## Metalloaminopeptidase (LAP41), Candida albicans

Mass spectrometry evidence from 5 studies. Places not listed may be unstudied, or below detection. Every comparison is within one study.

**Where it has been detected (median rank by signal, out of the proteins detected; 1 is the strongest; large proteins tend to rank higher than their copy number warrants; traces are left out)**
cultured cells: rank 480 of 3600 (3 studies, 310 to 990)
bone marrow-derived macrophages (Mus musculus with Candida albicans): rank 2500 of 9300 (1 study)

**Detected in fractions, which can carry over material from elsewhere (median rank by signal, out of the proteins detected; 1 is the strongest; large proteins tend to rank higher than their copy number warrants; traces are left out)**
biofilm, extracellular vesicles: rank 84 of 400 (1 study)

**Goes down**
Spider medium vs YNB minimal medium, in Candida albicans SC5314 cells: 2.4-fold (n=4)